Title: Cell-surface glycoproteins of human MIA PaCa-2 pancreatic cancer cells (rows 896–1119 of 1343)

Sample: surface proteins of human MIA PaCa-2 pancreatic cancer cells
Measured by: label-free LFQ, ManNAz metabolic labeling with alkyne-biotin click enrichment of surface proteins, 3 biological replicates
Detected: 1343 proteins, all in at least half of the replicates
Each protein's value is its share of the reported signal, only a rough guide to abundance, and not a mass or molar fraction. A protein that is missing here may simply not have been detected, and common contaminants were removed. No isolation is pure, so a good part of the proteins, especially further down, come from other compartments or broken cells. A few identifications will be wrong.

rank,gene,accession,name,abundance (ppm),known location
896,SNX27,Q96L92,Sorting nexin-27,20,early endosome membrane and cytoplasm
897,SPPL2B,Q8TCT7,Signal peptide peptidase-like 2B,20,cell membrane and Golgi
898,SPG11,Q96JI7,Spatacsin,20,cytoplasm and cytosol
899,ALG6,Q9Y672,"Dolichyl pyrophosphate Man9GlcNAc2 alpha-1,3-glucosyltransferase",20,endoplasmic reticulum
900,PSMG3,Q9BT73,Proteasome assembly chaperone 3,20,
901,RPS6,P62753,Small ribosomal subunit protein eS6,20,cytoplasm and nucleus
902,POLD3,Q15054,DNA polymerase delta subunit 3,20,cytoplasm and nucleus
903,PREB,Q9HCU5,Guanine nucleotide-exchange factor SEC12,20,endoplasmic reticulum and nucleus
904,PGM3,O95394,Phosphoacetylglucosamine mutase,19,
905,NDUFA9,Q16795,"NADH dehydrogenase [ubiquinone] 1 alpha subcomplex subunit 9, mitochondrial",19,mitochondrion
906,HSP90AA1,P07900,Heat shock protein HSP 90-alpha,19,nucleus and cytoplasm
907,FGFR4,P22455,Fibroblast growth factor receptor 4,19,cell membrane and endosome
908,ELFN2,Q5R3F8,Protein phosphatase 1 regulatory subunit 29,19,membrane
909,NCOA1,Q15788,Nuclear receptor coactivator 1,19,nucleus
910,LARS1,Q9P2J5,"Leucine--tRNA ligase, cytoplasmic",19,cytoplasm
911,DNAJC7,Q99615,DnaJ homolog subfamily C member 7,19,cytoplasm and nucleus
912,NF1,P21359,Neurofibromin,19,nucleus and nucleolus
913,ICMT,O60725,Protein-S-isoprenylcysteine O-methyltransferase,19,endoplasmic reticulum
914,PRRC2C,Q9Y520,Protein PRRC2C,19,cytoplasm and stress granule
915,HSPH1,Q92598,Heat shock protein 105 kDa,19,cytoplasm
916,TARDBP,Q13148,TAR DNA-binding protein 43,19,nucleus and cytoplasm
917,MED27,Q6P2C8,Mediator of RNA polymerase II transcription subunit 27,18,nucleus
918,CTPS2,Q9NRF8,CTP synthase 2,18,
919,MCUB,Q9NWR8,"Calcium uniporter regulatory subunit MCUb, mitochondrial",18,mitochondrion
920,PHB1,P35232,Prohibitin 1,18,mitochondrion and nucleus
921,CTU1,Q7Z7A3,Cytoplasmic tRNA 2-thiolation protein 1,18,cytoplasm
922,COQ10B,Q9H8M1,"Coenzyme Q-binding protein COQ10 homolog B, mitochondrial",18,mitochondrion
923,SLIRP,Q9GZT3,"SRA stem-loop-interacting RNA-binding protein, mitochondrial",18,mitochondrion and nucleus
924,HMCES,Q96FZ2,Abasic site processing protein HMCES,18,chromosome
925,DAP3,P51398,Small ribosomal subunit protein mS29,18,mitochondrion
926,COX6C,P09669,Cytochrome c oxidase subunit 6C,18,mitochondrion
927,SLC25A20,O43772,Mitochondrial carnitine/acylcarnitine carrier protein,18,mitochondrion
928,DECR2,Q9NUI1,"Peroxisomal 2,4-dienoyl-CoA reductase [(3E)-enoyl-CoA-producing]",18,peroxisome
929,GOLT1B,Q9Y3E0,Vesicle transport protein GOT1B,18,Golgi
930,TAP2,Q03519,Antigen peptide transporter 2,17,endoplasmic reticulum
931,SLC47A1,Q96FL8,Multidrug and toxin extrusion protein 1,17,cell membrane and apical cell membrane
932,TXNDC5,Q8NBS9,Thioredoxin domain-containing protein 5,17,endoplasmic reticulum
933,TK1,P04183,"Thymidine kinase, cytosolic",17,cytoplasm
934,SNX8,Q9Y5X2,Sorting nexin-8,17,early endosome membrane
935,CSTB,P04080,Cystatin-B,17,cytoplasm and nucleus
936,PSD3,Q9NYI0,PH and SEC7 domain-containing protein 3,17,cell membrane and cell projection
937,C2orf72,A6NCS6,Uncharacterized protein C2orf72,17,
938,KRT19,P08727,"Keratin, type I cytoskeletal 19",17,
939,TLR6,Q9Y2C9,Toll-like receptor 6,17,cell membrane and cytoplasmic vesicle
940,SEC22A,Q96IW7,Vesicle-trafficking protein SEC22a,17,endoplasmic reticulum
941,TTI1,O43156,TELO2-interacting protein 1 homolog,17,cytoplasm
942,SDHB,P21912,"Succinate dehydrogenase [ubiquinone] iron-sulfur subunit, mitochondrial",17,mitochondrion
943,NDUFB4,O95168,NADH dehydrogenase [ubiquinone] 1 beta subcomplex subunit 4,17,mitochondrion
944,ASMTL,O95671,Probable bifunctional dTTP/UTP pyrophosphatase/methyltransferase protein,17,
945,AGPAT3,Q9NRZ7,1-acyl-sn-glycerol-3-phosphate acyltransferase gamma,16,endoplasmic reticulum and nucleus
946,RETSAT,Q6NUM9,"All-trans-retinol 13,14-reductase",16,endoplasmic reticulum
947,NSD1,Q96L73,"Histone-lysine N-methyltransferase, H3 lysine-36 specific",16,nucleus and chromosome
948,VPS35,Q96QK1,Vacuolar protein sorting-associated protein 35,16,cytoplasm and membrane
949,HBEGF,Q99075,Proheparin-binding EGF-like growth factor,16,secreted and extracellular space
950,CYB5B,O43169,Cytochrome b5 type B,16,mitochondrion
951,YES1,P07947,Tyrosine-protein kinase Yes,16,cell membrane and cytoplasm
952,YBEY,P58557,Endoribonuclease YbeY,16,nucleus
953,TTC28,Q96AY4,Tetratricopeptide repeat protein 28,16,cytoplasm and cytoskeleton
954,TRADD,Q15628,Tumor necrosis factor receptor type 1-associated DEATH domain protein,15,nucleus and cytoplasm
955,TRPM7,Q96QT4,Transient receptor potential cation channel subfamily M member 7,15,cell membrane and cytoplasmic vesicle membrane
956,RAF1/ARAF,P04049,RAF proto-oncogene serine/threonine-protein kinase,15,cytoplasm and cell membrane
957,YWHAE,P62258,14-3-3 protein epsilon,15,nucleus and cytoplasm
958,HMGB1/HMGB1P1,P09429,High mobility group protein B1,15,nucleus and chromosome
959,MCM5,P33992,DNA replication licensing factor MCM5,15,nucleus and chromosome
960,PCDHGB1/PCDHGB2/PCDHGB5/…,Q9Y5G3,Protocadherin gamma-B1,15,cell membrane
961,BTAF1,O14981,TATA-binding protein-associated factor 172,15,nucleus
962,NCOA2,Q15596,Nuclear receptor coactivator 2,15,nucleus
963,H4C1,P62805,Histone H4,15,nucleus and chromosome
964,ITGA10,O75578,Integrin alpha-10,15,membrane
965,SLC35E1,Q96K37,Solute carrier family 35 member E1,15,membrane
966,SLC27A4,Q6P1M0,Long-chain fatty acid transport protein 4,15,endoplasmic reticulum
967,TIMP1,P01033,Metalloproteinase inhibitor 1,15,secreted
968,ERGIC2,Q96RQ1,Endoplasmic reticulum-Golgi intermediate compartment protein 2,15,endoplasmic reticulum and Golgi
969,NDE1,Q9NXR1,Nuclear distribution protein nudE homolog 1,15,cytoplasm and cytoskeleton
970,DLG1,Q12959,Disks large homolog 1,15,cell membrane and basolateral cell membrane
971,UTRN,P46939,Utrophin,15,postsynaptic cell membrane and cytoplasm
972,F2RL1,P55085,Proteinase-activated receptor 2,15,cell membrane
973,MYO1C,O00159,Unconventional myosin-Ic,15,cytoplasm and nucleus
974,ADSL,P30566,Adenylosuccinate lyase,14,
975,PHLDB2,Q86SQ0,Pleckstrin homology-like domain family B member 2,14,cytoplasm and cell cortex
976,PRKAA1,Q13131,5'-AMP-activated protein kinase catalytic subunit alpha-1,14,cytoplasm and nucleus
977,PPM1G,O15355,Protein phosphatase 1G,14,cytoplasm and membrane
978,ADCY6,O43306,Adenylate cyclase type 6,14,cell membrane and cell projection
979,ABHD12,Q8N2K0,Lysophosphatidylserine lipase ABHD12,14,endoplasmic reticulum
980,MYBBP1A,Q9BQG0,Myb-binding protein 1A,14,cytoplasm and nucleus
981,RAB27B,O00194,Ras-related protein Rab-27B,14,membrane and late endosome
982,MYH9,P35579,Myosin-9,14,cytoplasm and cytoskeleton
983,ALG1,Q9BT22,Chitobiosyldiphosphodolichol beta-mannosyltransferase,14,endoplasmic reticulum
984,EHD4,Q9H223,EH domain-containing protein 4,14,early endosome membrane and recycling endosome membrane
985,DNAJA1,P31689,DnaJ homolog subfamily A member 1,14,membrane and cytoplasm
986,NOSIP,Q9Y314,Nitric oxide synthase-interacting protein,14,cytoplasm and nucleus
987,STXBP3,O00186,Syntaxin-binding protein 3,14,cytoplasm and cytosol
988,S100A4,P26447,Protein S100-A4,14,secreted and nucleus
989,ICAM1,P05362,Intercellular adhesion molecule 1,14,membrane
990,COPB1,P53618,Coatomer subunit beta,14,cytoplasm and Golgi
991,NOTCH3,Q9UM47,Neurogenic locus notch homolog protein 3,14,cell membrane and nucleus
992,NSUN2,Q08J23,RNA cytosine C(5)-methyltransferase NSUN2,14,nucleus and nucleolus
993,SLC67A1,Q96BI1,Solute carrier family 67 member A1,14,apical cell membrane
994,PDIA3,P30101,Protein disulfide-isomerase A3,13,endoplasmic reticulum and melanosome
995,RAB10,P61026,Ras-related protein Rab-10,13,cytoplasmic vesicle membrane and Golgi
996,MRI1,Q9BV20,Methylthioribose-1-phosphate isomerase,13,nucleus and cytoplasm
997,PPP2R5C,Q13362,Serine/threonine-protein phosphatase 2A 56 kDa regulatory subunit gamma isoform,13,nucleus and chromosome
998,SFXN2,Q96NB2,Sideroflexin-2,13,mitochondrion
999,SCARB2,Q14108,Lysosome membrane protein 2,13,lysosome
1000,RPL9,P32969,Large ribosomal subunit protein uL6,13,cytoplasm
1001,TGFBR1,P36897,TGF-beta receptor type-1,13,cell membrane and cell junction
1002,ENTPD6,O75354,Ectonucleoside triphosphate diphosphohydrolase 6,13,Golgi and secreted
1003,PLIN3,O60664,Perilipin-3,13,lipid droplet and endosome membrane
1004,RHOG,P84095,Rho-related GTP-binding protein RhoG,13,cell membrane
1005,CDC42EP1,Q00587,Cdc42 effector protein 1,13,endomembrane system and cytoplasm
1006,LRIG2,O94898,Leucine-rich repeats and immunoglobulin-like domains protein 2,13,cell membrane and cytoplasm
1007,GOLPH3L,Q9H4A5,Golgi phosphoprotein 3-like,13,Golgi
1008,CDK9,P50750,Cyclin-dependent kinase 9,13,nucleus and cytoplasm
1009,LDLRAP1,Q5SW96,Low density lipoprotein receptor adapter protein 1,13,cytoplasm
1010,UBE3B,Q7Z3V4,Ubiquitin-protein ligase E3B,13,postsynaptic density
1011,JAGN1,Q8N5M9,Protein jagunal homolog 1,13,endoplasmic reticulum
1012,DYNLL1/DYNLL2,P63167,"Dynein light chain 1, cytoplasmic",13,cytoplasm and cytoskeleton
1013,SLC30A7,Q8NEW0,Zinc transporter 7,13,Golgi and cytoplasmic vesicle
1014,PGP,A6NDG6,Glycerol-3-phosphate phosphatase,13,
1015,GNPAT,O15228,Dihydroxyacetone phosphate acyltransferase,13,peroxisome
1016,FAHD1,Q6P587,"Oxaloacetate tautomerase FAHD1, mitochondrial",13,mitochondrion and cytoplasm
1017,PRDX5,P30044,"Peroxiredoxin-5, mitochondrial",13,mitochondrion and cytoplasm
1018,ARF5,P84085,ADP-ribosylation factor 5,13,Golgi and cytoplasm
1019,TAMM41,Q96BW9,"Phosphatidate cytidylyltransferase, mitochondrial",13,mitochondrion
1020,CLSTN1,O94985,Calsyntenin-1,13,postsynaptic cell membrane and endoplasmic reticulum
1021,CDS2,O95674,Phosphatidate cytidylyltransferase 2,13,endoplasmic reticulum
1022,IMPA2,O14732,Inositol monophosphatase 2,13,cytoplasm
1023,KLC2,Q9H0B6,Kinesin light chain 2,12,cytoplasm and cytoskeleton
1024,CYFIP1,Q7L576,Cytoplasmic FMR1-interacting protein 1,12,cytoplasm and perinuclear region
1025,PLD3,Q8IV08,5'-3' exonuclease PLD3,12,endoplasmic reticulum and lysosome
1026,MGMT,P16455,Methylated-DNA--protein-cysteine methyltransferase,12,nucleus
1027,ATXN2L,Q8WWM7,Ataxin-2-like protein,12,membrane and cytoplasm
1028,SNAP23,O00161,Synaptosomal-associated protein 23,12,cell membrane and synapse
1029,CELSR2,Q9HCU4,Cadherin EGF LAG seven-pass G-type receptor 2,12,cell membrane
1030,TMEM51,Q9NW97,Transmembrane protein 51,12,membrane
1031,HAT1,O14929,Histone acetyltransferase type B catalytic subunit,12,nucleus and mitochondrion
1032,AACS,Q86V21,Acetoacetyl-CoA synthetase,12,cytoplasm and cytosol
1033,ADI1,Q9BV57,Acireductone dioxygenase,12,cytoplasm and nucleus
1034,MRPL37,Q9BZE1,Large ribosomal subunit protein mL37,12,mitochondrion
1035,RFC4,P35249,Replication factor C subunit 4,12,nucleus
1036,YWHAZ,P63104,14-3-3 protein zeta/delta,12,cytoplasm and melanosome
1037,TPM3,P06753,Tropomyosin alpha-3 chain,12,cytoplasm and cytoskeleton
1038,AURKB,Q96GD4,Aurora kinase B,12,nucleus and chromosome
1039,ZFPL1,O95159,Zinc finger protein-like 1,12,Golgi
1040,NDUFA10,O95299,"NADH dehydrogenase [ubiquinone] 1 alpha subcomplex subunit 10, mitochondrial",12,mitochondrion
1041,RBBP7,Q16576,Histone-binding protein RBBP7,12,nucleus
1042,PDLIM5,Q96HC4,PDZ and LIM domain protein 5,12,postsynaptic density and presynapse
1043,SLC38A4,Q969I6,Sodium-coupled neutral amino acid transporter 4,12,cell membrane and cell projection
1044,MFAP3/MFAP3L,P55082,Microfibril-associated glycoprotein 3,12,cell membrane
1045,PSMB2,P49721,Proteasome subunit beta type-2,12,cytoplasm and nucleus
1046,SUCLG1,P53597,"Succinate--CoA ligase [ADP/GDP-forming] subunit alpha, mitochondrial",12,mitochondrion
1047,TMEM120A,Q9BXJ8,Transmembrane protein 120A,11,cell membrane and nucleus
1048,TIMM21,Q9BVV7,Mitochondrial import inner membrane translocase subunit Tim21,11,mitochondrion
1049,FADS3,Q9Y5Q0,Fatty acid desaturase 3,11,endoplasmic reticulum
1050,KIAA2013,Q8IYS2,Uncharacterized protein KIAA2013,11,membrane
1051,STOML2,Q9UJZ1,"Stomatin-like protein 2, mitochondrial",11,cell membrane and mitochondrion
1052,BCKDHB,P21953,"2-oxoisovalerate dehydrogenase subunit beta, mitochondrial",11,mitochondrion
1053,TMPO,P42167,"Lamina-associated polypeptide 2, isoforms beta/gamma",11,nucleus and cytoplasm
1054,ATP7A,Q04656,Copper-transporting ATPase 1,11,Golgi and cell membrane
1055,PRDX2,P32119,Peroxiredoxin-2,11,cytoplasm
1056,SEH1L,Q96EE3,Nucleoporin SEH1,11,chromosome and centromere
1057,GCAT,O75600,"2-amino-3-ketobutyrate coenzyme A ligase, mitochondrial",11,mitochondrion and nucleus
1058,EFCAB14,O75071,EF-hand calcium-binding domain-containing protein 14,11,
1059,CD274,Q9NZQ7,Programmed cell death 1 ligand 1,11,cell membrane and early endosome membrane
1060,MED23,Q9ULK4,Mediator of RNA polymerase II transcription subunit 23,11,nucleus
1061,LMO7,Q8WWI1,LIM domain only protein 7,11,
1062,EXOC5,O00471,Exocyst complex component 5,11,cytoplasm and midbody
1063,KDM3A,Q9Y4C1,Lysine-specific demethylase 3A,11,cytoplasm and nucleus
1064,AAR2,Q9Y312,Protein AAR2 homolog,11,
1065,TXNIP,Q9H3M7,Thioredoxin-interacting protein,11,cytoplasm and nucleus
1066,RUSC1,Q9BVN2,AP-4 complex accessory subunit RUSC1,11,cytoplasm and nucleus
1067,VAC14,Q08AM6,Protein VAC14 homolog,11,endosome membrane and microsome membrane
1068,ATP6V0A1,Q93050,V-type proton ATPase 116 kDa subunit a 1,11,cytoplasmic vesicle and clathrin-coated vesicle membrane
1069,RPL15,P61313,Large ribosomal subunit protein eL15,11,cytoplasm
1070,LRRC59,Q96AG4,Leucine-rich repeat-containing protein 59,11,microsome membrane and endoplasmic reticulum
1071,MSN/RDX,P26038,Moesin,10,cell membrane and cytoplasm
1072,NT5C3A,Q9H0P0,Cytosolic 5'-nucleotidase 3A,10,cytoplasm and endoplasmic reticulum
1073,MTX1,Q13505,Metaxin-1,10,membrane and mitochondrion
1074,EXOC8,Q8IYI6,Exocyst complex component 8,10,cytoplasm and perinuclear region
1075,SALL2,Q9Y467,Sal-like protein 2,10,nucleus
1076,HSPBP1,Q9NZL4,Hsp70-binding protein 1,10,
1077,SCCPDH,Q8NBX0,Saccharopine dehydrogenase-like oxidoreductase,10,
1078,RPL7,P18124,Large ribosomal subunit protein uL30,10,cytoplasm
1079,SERINC1,Q9NRX5,Serine incorporator 1,10,endoplasmic reticulum
1080,FIBP,O43427,Acidic fibroblast growth factor intracellular-binding protein,10,nucleus and endomembrane system
1081,SF3B3,Q15393,Splicing factor 3B subunit 3,10,nucleus
1082,POLDIP3,Q9BY77,Polymerase delta-interacting protein 3,10,nucleus and cytoplasm
1083,RTCA,O00442,RNA 3'-terminal phosphate cyclase,10,nucleus and nucleoplasm
1084,DOP1B,Q9Y3R5,Protein DOP1B,10,early endosome membrane and Golgi
1085,CMIP,Q8IY22,C-Maf-inducing protein,10,nucleus and cytoplasm
1086,UBE2L5/UBE2L3,A0A1B0GUS4,Ubiquitin-conjugating enzyme E2 L5,10,
1087,USP22/USP27X,Q9UPT9,Ubiquitin carboxyl-terminal hydrolase 22,10,nucleus and cytoplasm
1088,MDN1,Q9NU22,Midasin,10,nucleus and nucleolus
1089,ESAM,Q96AP7,Endothelial cell-selective adhesion molecule,10,cell junction and adherens junction
1090,SLC19A2,O60779,Thiamine transporter 1,10,cell membrane
1091,CCAR2,Q8N163,Cell cycle and apoptosis regulator protein 2,9.9,nucleus and cytoplasm
1092,SHMT2,P34897,"Serine hydroxymethyltransferase, mitochondrial",9.9,mitochondrion and cytoplasm
1093,MFN1,Q8IWA4,Mitofusin-1,9.9,mitochondrion and cytoplasm
1094,MTFR1L,Q9H019,Mitochondrial fission regulator 1-like,9.8,mitochondrion
1095,SMO,Q99835,Protein smoothened,9.8,cell membrane and cell projection
1096,PDHB,P11177,"Pyruvate dehydrogenase E1 component subunit beta, mitochondrial",9.7,mitochondrion
1097,LIPA,P38571,Lysosomal acid lipase/cholesteryl ester hydrolase,9.7,lysosome
1098,ERBIN,Q96RT1,Erbin,9.7,cell junction and hemidesmosome
1099,TOMM70,O94826,Mitochondrial import receptor subunit TOM70,9.7,mitochondrion
1100,ALDH18A1,P54886,Delta-1-pyrroline-5-carboxylate synthase,9.7,mitochondrion
1101,DCUN1D5,Q9BTE7,DCN1-like protein 5,9.6,nucleus and cytoplasm
1102,XPO6,Q96QU8,Exportin-6,9.6,nucleus and cytoplasm
1103,GPAT4,Q86UL3,Glycerol-3-phosphate acyltransferase 4,9.5,endoplasmic reticulum
1104,CNOT1,A5YKK6,CCR4-NOT transcription complex subunit 1,9.5,cytoplasm and p-body
1105,PSME2,Q9UL46,Proteasome activator complex subunit 2,9.5,
1106,DNASE1L1,P49184,Deoxyribonuclease-1-like 1,9.4,endoplasmic reticulum
1107,CSNK1G2/CSNK1G1/CSNK1G3,P78368,Casein kinase I isoform gamma-2,9.4,cytoplasm and cell cortex
1108,AAAS,Q9NRG9,Aladin,9.4,nucleus and nuclear pore complex
1109,GGCX,P38435,Vitamin K-dependent gamma-carboxylase,9.4,endoplasmic reticulum
1110,PPA2,Q9H2U2,"Inorganic pyrophosphatase 2, mitochondrial",9.3,mitochondrion
1111,BRAT1,Q6PJG6,Integrator complex assembly factor BRAT1,9.3,nucleus and cytoplasm
1112,GPN3,Q9UHW5,GPN-loop GTPase 3,9.3,
1113,ITPRID2,P28290,Protein ITPRID2,9.3,cytoplasm
1114,DNER,Q8NFT8,Delta and Notch-like epidermal growth factor-related receptor,9.2,cell membrane
1115,NPC1,O15118,NPC intracellular cholesterol transporter 1,9.2,late endosome membrane and lysosome
1116,SLX9,Q9NSI2,Ribosome biogenesis protein SLX9 homolog,9.2,nucleus and nucleolus
1117,ZYX,Q15942,Zyxin,9.2,cytoplasm and cytoskeleton
1118,SNW1,Q13573,SNW domain-containing protein 1,9.1,nucleus
1119,PDHA1,P08559,"Pyruvate dehydrogenase E1 component subunit alpha, somatic form, mitochondrial",9.1,mitochondrion